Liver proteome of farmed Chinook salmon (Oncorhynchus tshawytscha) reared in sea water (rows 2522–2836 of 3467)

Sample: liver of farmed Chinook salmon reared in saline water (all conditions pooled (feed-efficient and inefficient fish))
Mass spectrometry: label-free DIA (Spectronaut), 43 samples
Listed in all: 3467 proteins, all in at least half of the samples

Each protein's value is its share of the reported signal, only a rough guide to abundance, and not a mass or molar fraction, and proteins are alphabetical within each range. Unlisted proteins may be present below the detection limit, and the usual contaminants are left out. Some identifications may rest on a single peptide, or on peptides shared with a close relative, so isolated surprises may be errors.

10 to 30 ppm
gene_or_accession	description
XP_024228580.1	V-type proton ATPase subunit E 1-like
XP_024229024.1	O-phosphoseryl-tRNA(Sec) selenium transferase isoform X1
XP_024229122.1	mannose-P-dolichol utilization defect 1 protein
XP_024229564.1	cystatin-B-like
XP_024229761.1	transmembrane protein 256-like
XP_024230007.1	elongation of very long chain fatty acids protein 2-like
XP_024230171.1	putative 2-oxo-4-hydroxy-4-carboxy-5-ureidoimidazoline decarboxylase
XP_024230343.1	mitochondrial import inner membrane translocase subunit Tim21-like
XP_024230377.1	endophilin-B1-like
XP_024230413.1	sorting nexin-7 isoform X1
XP_024230581.1	RNA-binding protein Musashi homolog 1-like
XP_024230584.1	ubiquitin-protein ligase E3C-like
XP_024230633.1	tyrosine-protein kinase Yes
XP_024230937.1	proteasome subunit alpha type-7-like
XP_024230969.1	probable ATP-dependent RNA helicase DDX23
XP_024231332.1	laminin subunit beta-2 isoform X1
XP_024231497.1	UPF0676 protein C1494.01-like
XP_024231678.1	PRA1 family protein 3-like
XP_024231707.1	dnaJ homolog subfamily C member 11 isoform X1
XP_024231727.1	probable Bax inhibitor 1 isoform X1
XP_024231911.1	agmatinase, mitochondrial-like
XP_024232046.1	chromobox protein homolog 5-like
XP_024232510.1	lissencephaly-1 homolog B
XP_024232743.1	non-muscle caldesmon-like isoform X1
XP_024232822.1	lipase maturation factor 2-like
XP_024232967.1	exportin-2
XP_024233268.1	plexin-B1-like
XP_024233316.1	C-1-tetrahydrofolate synthase, cytoplasmic-like
XP_024233364.1	utrophin-like
XP_024233580.1	5'-nucleotidase
XP_024233750.1	fatty acid-binding protein, brain
XP_024234015.1	guanine nucleotide-binding protein G(t) subunit alpha-2-like isoform X1
XP_024234255.1	bystin
XP_024234357.1	sorting nexin-17
XP_024234701.1	apoptosis inhibitor 5-like isoform X1
XP_024234916.1	carnitine O-palmitoyltransferase 1, liver isoform-like isoform X1
XP_024235387.1	heterochromatin protein 1-binding protein 3-like
XP_024235910.1	guanine nucleotide-binding protein-like 3
XP_024235955.1	calcium/calmodulin-dependent protein kinase type 1-like isoform X1
XP_024236245.1	protein kinase C delta type-like
XP_024236315.1	bromodomain-containing protein 3-like isoform X4
XP_024236562.1	nuclear pore complex protein Nup155 isoform X1
XP_024237538.1	N-acetylglucosamine-6-sulfatase
XP_024237679.1	collagen alpha-1(XI) chain-like
XP_024238077.1	delta-aminolevulinic acid dehydratase-like isoform X3
XP_024238529.1	ribonuclease-like 3
XP_024238560.1	four and a half LIM domains protein 1-like isoform X1
XP_024238567.1	RNA-binding motif protein, X chromosome-like isoform X1
XP_024238700.1	cystine/glutamate transporter-like
XP_024238708.1	uncharacterized protein LOC112220942
XP_024238781.1	ubiquitin-like modifier-activating enzyme 1
XP_024239008.1	zinc transporter 9-like
XP_024239236.1	cadherin-related family member 2-like
XP_024239564.1	N-acylglucosamine 2-epimerase
XP_024239621.1	differentially expressed in FDCP 6 homolog
XP_024239975.1	mitogen-activated protein kinase 14A-like
XP_024240540.1	lipopolysaccharide-binding protein-like
XP_024240975.1	glutathione S-transferase Mu 3-like
XP_024240991.1	constitutive coactivator of PPAR-gamma-like protein 2 isoform X1
XP_024240998.1	monocarboxylate transporter 1-like
XP_024241018.1	pancreatic progenitor cell differentiation and proliferation factor B-like
XP_024241293.1	activating signal cointegrator 1 complex subunit 3
XP_024241365.1	phosphatidylinositol 4-kinase type 2-alpha
XP_024241485.1	purine nucleoside phosphorylase-like
XP_024241914.1	ER membrane protein complex subunit 2
XP_024242541.1	cytochrome c oxidase subunit 6B1-like
XP_024243057.1	nucleoside diphosphate kinase A-like
XP_024243506.1	lysosomal acid lipase/cholesteryl ester hydrolase-like
XP_024243508.1	AFG3-like protein 1
XP_024243544.1	GTP cyclohydrolase 1-like
XP_024243591.1	lethal(2) giant larvae protein homolog 2-like
XP_024243795.1	putative sodium-coupled neutral amino acid transporter 10 isoform X1
XP_024244122.1	hexokinase-1-like isoform X1
XP_024244367.1	RNA-binding protein 12B-like
XP_024244466.1	beta-1-syntrophin
XP_024244640.1	death-associated protein-like 1
XP_024244677.1	interferon-induced helicase C domain-containing protein 1-like
XP_024244754.1	cytoplasmic dynein 1 intermediate chain 2-like isoform X5
XP_024244869.1	tensin-1-like isoform X1
XP_024244903.1	coagulation factor V-like isoform X1
XP_024244926.1	peripheral plasma membrane protein CASK isoform X1
XP_024245081.1	serum paraoxonase/arylesterase 2-like
XP_024245212.1	motile sperm domain-containing protein 2-like
XP_024245364.1	exopolyphosphatase PRUNE1 isoform X1
XP_024245822.1	coatomer subunit zeta-1-like
XP_024245870.1	importin subunit beta-1-like
XP_024246193.1	probable ATP-dependent RNA helicase DDX17
XP_024247459.1	25-hydroxycholesterol 7-alpha-hydroxylase-like isoform X1
XP_024247478.1	brefeldin A-inhibited guanine nucleotide-exchange protein 1-like
XP_024247647.1	nucleoprotein TPR-like isoform X1
XP_024247724.1	serine/threonine-protein kinase 25 isoform X1
XP_024247769.1	serine protease hepsin-like isoform X1
XP_024247996.1	uncharacterized protein LOC112227342
XP_024248016.1	transferrin receptor protein 2-like
XP_024248218.1	carboxymethylenebutenolidase homolog
XP_024248484.1	importin-4-like
XP_024248837.1	ubiquitin-like modifier-activating enzyme 5 isoform X1
XP_024249642.1	proteasome assembly chaperone 1
XP_024250015.1	interleukin enhancer-binding factor 2 homolog
XP_024250247.1	barrier-to-autointegration factor
XP_024250266.1	adenylosuccinate synthetase isozyme 2-like
XP_024250421.1	pleckstrin homology domain-containing family F member 2
XP_024250522.1	complement factor B-like
XP_024250733.1	probable ATP-dependent RNA helicase DDX46
XP_024250764.1	drebrin-like
XP_024251138.1	ras-related protein Rab-11A-like
XP_024251535.1	vacuolar protein sorting-associated protein 45-like
XP_024251812.1	palmitoyl-protein thioesterase 1-like isoform X1
XP_024252029.1	epiplakin-like
XP_024252909.1	AP-3 complex subunit beta-1-like
XP_024253149.1	complement component C6 isoform X1
XP_024253437.1	poly
XP_024253466.1	proteoglycan 4-like isoform X1
XP_024253470.1	protein Red
XP_024253622.1	peroxiredoxin-4-like
XP_024253667.1	protein FAM98B-like
XP_024253677.1	selenoprotein W-like
XP_024253720.1	WD repeat-containing protein 44-like isoform X1
XP_024254200.1	CDGSH iron-sulfur domain-containing protein 2A
XP_024254257.1	AH receptor-interacting protein-like isoform X1
XP_024254329.1	beta-galactosidase
XP_024254355.1	toll-like receptor 3
XP_024254639.1	zinc finger protein 638-like
XP_024254650.1	early endosome antigen 1
XP_024254830.1	NEDD8-activating enzyme E1 regulatory subunit-like isoform X1
XP_024255024.1	zinc finger CCCH domain-containing protein 15-like
XP_024255199.1	peroxisomal membrane protein 11B-like
XP_024255463.1	plasma membrane calcium-transporting ATPase 3-like isoform X1
XP_024255710.1	diamine acetyltransferase 2-like
XP_024256603.1	proteasome subunit beta type-7-like
XP_024256810.1	cofilin-2
XP_024257055.1	aspartyl/asparaginyl beta-hydroxylase-like isoform X1
XP_024257177.1	2-oxoglutarate and iron-dependent oxygenase domain-containing protein 3-like
XP_024257350.1	calpastatin-like isoform X1
XP_024257461.1	transcriptional activator protein Pur-alpha-like
XP_024257685.1	butyrophilin subfamily 2 member A1-like isoform X1
XP_024257876.1	protein SCO1 homolog, mitochondrial-like
XP_024257968.1	AFG3-like protein 2
XP_024258585.1	LIM domain only protein 7-like isoform X1
XP_024258953.1	U4/U6 small nuclear ribonucleoprotein Prp31-like
XP_024259223.1	NXPE family member 3-like
XP_024259246.1	alpha-ketoglutarate-dependent dioxygenase FTO-like isoform X1
XP_024259277.1	guanine nucleotide-binding protein subunit alpha-11-like isoform X2
XP_024259279.1	programmed cell death protein 10-B
XP_024259914.1	acyl-coenzyme A synthetase ACSM3, mitochondrial-like isoform X1
XP_024260156.1	poly(rC)-binding protein 2 isoform X7
XP_024260195.1	ezrin-like, partial
XP_024260492.1	acidic repeat-containing protein-like
XP_024260503.1	receptor-type tyrosine-protein phosphatase C-like
XP_024260525.1	translin-associated protein X
XP_024260558.1	transmembrane protein 256-like
XP_024260669.1	protein AMBP-like
XP_024260754.1	calcineurin B homologous protein 1 isoform X1
XP_024261618.1	fibronectin type-III domain-containing protein 3A-like, partial
XP_024261709.1	NADH dehydrogenase [ubiquinone] 1 alpha subcomplex subunit 10, mitochondrial-like
XP_024261736.1	far upstream element-binding protein 1-like
XP_024261764.1	SCY1-like protein 2
XP_024261778.1	sphingomyelin phosphodiesterase
XP_024262043.1	hepatoma-derived growth factor-related protein 2-like
XP_024262105.1	ictacalcin-like
XP_024262107.1	protein S100-A1-like isoform X1
XP_024262142.1	UBX domain-containing protein 6-like
XP_024262911.1	elongation factor-like GTPase 1
XP_024262915.1	protein disulfide-isomerase A5-like
XP_024263104.1	ras-related protein Rab-43
XP_024264098.1	peroxisomal membrane protein PMP34-like
XP_024264230.1	H-2 class II histocompatibility antigen, I-E beta chain-like
XP_024264706.1	mitochondrial-processing peptidase subunit beta
XP_024264709.1	A-kinase anchor protein 8-like
XP_024264848.1	dysferlin-like
XP_024264886.1	26S proteasome non-ATPase regulatory subunit 13
XP_024265189.1	40S ribosomal protein S17-like, partial
XP_024265710.1	ras-related protein Rab-21
XP_024265831.1	thioredoxin domain-containing protein 9-like
XP_024266064.1	acyl carrier protein, mitochondrial
XP_024266174.1	cytosol aminopeptidase-like
XP_024267436.1	calcium uniporter protein, mitochondrial-like
XP_024267636.1	complement C1r-A subcomponent-like
XP_024268034.1	tumor-associated calcium signal transducer 2-like
XP_024268068.1	poliovirus receptor-like
XP_024268247.1	U1 small nuclear ribonucleoprotein A-like
XP_024268467.1	transmembrane protein 263-like
XP_024269193.1	cytosolic 5'-nucleotidase 1A-like isoform X2
XP_024269198.1	pyruvate dehydrogenase protein X component, mitochondrial-like isoform X1
XP_024269209.1	selenide, water dikinase 1
XP_024269365.1	protein LTV1 homolog isoform X1
XP_024269594.1	proteasome subunit beta type-3
XP_024270231.1	SH3 domain-containing kinase-binding protein 1-like isoform X4
XP_024270391.1	24-hydroxycholesterol 7-alpha-hydroxylase-like isoform X1
XP_024270394.1	mitochondrial uncoupling protein 4-like isoform X1
XP_024270520.1	dehydrogenase/reductase SDR family member 7B-like
XP_024270640.1	thymosin beta-12
XP_024270685.1	glutamate--cysteine ligase regulatory subunit-like
XP_024270964.1	cytochrome P450 2J5-like isoform X1
XP_024271292.1	carboxypeptidase D-like
XP_024271357.1	zinc finger protein 574-like
XP_024271735.1	proteasome subunit beta type-7-like
XP_024271901.1	eukaryotic translation initiation factor 4 gamma 1-like isoform X1
XP_024271934.1	caprin-1-like isoform X1
XP_024272133.1	eukaryotic translation initiation factor 1A, X-chromosomal
XP_024272256.1	serine/arginine-rich splicing factor 5-like
XP_024272267.1	isochorismatase domain-containing protein 2
XP_024272334.1	sterol-4-alpha-carboxylate 3-dehydrogenase, decarboxylating-like
XP_024272495.1	tripartite motif-containing protein 16-like protein
XP_024272765.1	alpha-1-antitrypsin-like
XP_024273427.1	geranylgeranyl transferase type-2 subunit alpha
XP_024273505.1	collagen type IV alpha-3-binding protein
XP_024273526.1	3-ketoacyl-CoA thiolase, mitochondrial-like
XP_024273866.1	glycerol-3-phosphate acyltransferase 3-like
XP_024273869.1	glucokinase-like
XP_024273943.1	niban-like protein 1
XP_024274087.1	surfeit locus protein 4-like
XP_024274969.1	plasminogen activator inhibitor 1 RNA-binding protein-like isoform X1
XP_024274997.1	F-box only protein 22-like
XP_024275322.1	slit homolog 1 protein-like
XP_024275498.1	transport and Golgi organization protein 1 homolog isoform X1
XP_024275560.1	5'-3' exoribonuclease 2-like isoform X1
XP_024275568.1	collagen alpha-1(XII) chain-like isoform X1
XP_024275707.1	ribosome production factor 2 homolog
XP_024276247.1	RAC-alpha serine/threonine-protein kinase isoform X1
XP_024276543.1	heterogeneous nuclear ribonucleoprotein U-like
XP_024276573.1	actin-related protein 10-like
XP_024276580.1	methylmalonate-semialdehyde dehydrogenase [acylating], mitochondrial-like
XP_024277985.1	pyrroline-5-carboxylate reductase 3 isoform X1
XP_024277994.1	GDP-mannose 4,6 dehydratase
XP_024278059.1	calcium-binding mitochondrial carrier protein SCaMC-1
XP_024278111.1	influenza virus NS1A-binding protein
XP_024278191.1	vesicle transport protein USE1
XP_024278240.1	uncharacterized protein LOC112251477
XP_024278315.1	oxysterol-binding protein-related protein 1-like, partial
XP_024278384.1	melanotransferrin-like
XP_024278718.1	ADP-ribose pyrophosphatase, mitochondrial
XP_024278744.1	ATP synthase mitochondrial F1 complex assembly factor 1-like isoform X1
XP_024279161.1	gamma-aminobutyric acid receptor-associated protein-like 2
XP_024279166.1	beta-2-syntrophin-like
XP_024279239.1	metallothionein A
XP_024279729.1	protein VAC14 homolog
XP_024279922.1	non-muscle caldesmon-like isoform X1
XP_024280358.1	serine/threonine-protein phosphatase 2A 56 kDa regulatory subunit delta isoform-like isoform X1
XP_024280384.1	nuclear factor NF-kappa-B p100 subunit-like isoform X1
XP_024280587.1	N-alpha-acetyltransferase 50-like isoform X1
XP_024280876.1	atlastin-2-like isoform X1
XP_024280907.1	uncharacterized protein LOC112253156
XP_024281344.1	dynein light chain Tctex-type 3-like
XP_024281494.1	grancalcin-like isoform X1
XP_024282124.1	baculoviral IAP repeat-containing protein 6-like isoform X1
XP_024282386.1	protein ABHD14B-like
XP_024282657.1	host cell factor 1-like isoform X1
XP_024283182.1	extended synaptotagmin-1-like isoform X1
XP_024283932.1	monoacylglycerol lipase ABHD6
XP_024283935.1	coiled-coil domain-containing protein 6-like isoform X1
XP_024284492.1	proton-coupled amino acid transporter 1-like
XP_024284681.1	pentatricopeptide repeat domain-containing protein 3, mitochondrial
XP_024284749.1	stress-70 protein, mitochondrial-like
XP_024284759.1	casein kinase I-like isoform X8
XP_024284903.1	protein diaphanous homolog 1-like isoform X1
XP_024284923.1	solute carrier family 25 member 51-like
XP_024285250.1	sequestosome-1-like
XP_024285252.1	TBC1 domain family member 9B isoform X1
XP_024285588.1	kinesin-like protein KIF13B
XP_024285698.1	hydroxymethylglutaryl-CoA lyase, mitochondrial-like
XP_024286329.1	SRA stem-loop-interacting RNA-binding protein, mitochondrial-like
XP_024286335.1	cilia- and flagella-associated protein 251-like, partial
XP_024286475.1	C-type lectin domain family 10 member A-like isoform X1
XP_024286835.1	tyrosine-protein phosphatase non-receptor type 11-like isoform X1
XP_024286856.1	exportin-7-like isoform X1
XP_024287177.1	TBC1 domain family member 8B-like isoform X1
XP_024287207.1	moesin isoform X1
XP_024287509.1	G-protein coupled receptor family C group 5 member C-like isoform X1
XP_024287643.1	AP-1 complex subunit beta-1-like isoform X2
XP_024287812.1	hypoxia up-regulated protein 1-like isoform X1
XP_024287951.1	transmembrane protein 126A-like
XP_024288095.1	glycine N-acyltransferase-like isoform X2
XP_024288413.1	complement component 1 Q subcomponent-binding protein, mitochondrial-like isoform X1
XP_024288645.1	cathepsin D-like
XP_024288783.1	perforin-1-like isoform X1
XP_024288983.1	hsp90 co-chaperone Cdc37-like
XP_024289212.1	transmembrane protein 205-like
XP_024289429.1	cytochrome c oxidase subunit 6A, mitochondrial
XP_024289607.1	nucleolar protein 58
XP_024289946.1	ferrochelatase, mitochondrial-like
XP_024290113.1	prefoldin subunit 3-like
XP_024290309.1	deaminated glutathione amidase isoform X1
XP_024290417.1	mitochondrial fission 1 protein-like
XP_024290660.1	reticulon-3-like isoform X2
XP_024290689.1	acidic mammalian chitinase-like
XP_024291148.1	protein odr-4 homolog
XP_024291459.1	cullin-1-like
XP_024291523.1	3-ketodihydrosphingosine reductase-like
XP_024291737.1	complement component C8 alpha chain
XP_024292060.1	cathepsin B-like
XP_024292863.1	intron-binding protein aquarius
XP_024294346.1	low-density lipoprotein receptor-related protein 1-like
XP_024295491.1	putative RNA-binding protein Luc7-like 2
XP_024296218.1	target of Myb protein 1-like isoform X1
XP_024296551.1	BUB3-interacting and GLEBS motif-containing protein ZNF207-like
XP_024297424.1	poliovirus receptor homolog
XP_024297594.1	sialidase-1-like
XP_024297602.1	mitochondrial import receptor subunit TOM40 homolog
XP_024297674.1	chloride intracellular channel protein 1-like
XP_024297828.1	protein kinase C alpha type isoform X1
XP_024298631.1	dehydrogenase/reductase SDR family member 11-like
XP_024298743.1	CD166 antigen homolog A-like isoform X1
XP_024299083.1	amine sulfotransferase-like
XP_024299101.1	complement factor D-like
XP_024299347.1	alpha-2-macroglobulin-like
XP_024299870.1	eukaryotic translation initiation factor 6 isoform X1
XP_024300015.1	ubiquitin-associated protein 2-like isoform X1
XP_024300572.1	endoplasmic reticulum-Golgi intermediate compartment protein 3 isoform X1
XP_024300587.1	E3 ubiquitin-protein ligase TRIP12 isoform X1
XP_024300888.1	flotillin-2-like
XP_024301204.1	A-kinase anchor protein 1, mitochondrial-like
XP_024301241.1	eukaryotic translation initiation factor 4 gamma 1-like isoform X1
XP_024301257.1	WD repeat and FYVE domain-containing protein 1-like
XP_024301467.1	RNA-binding protein Musashi homolog 2-like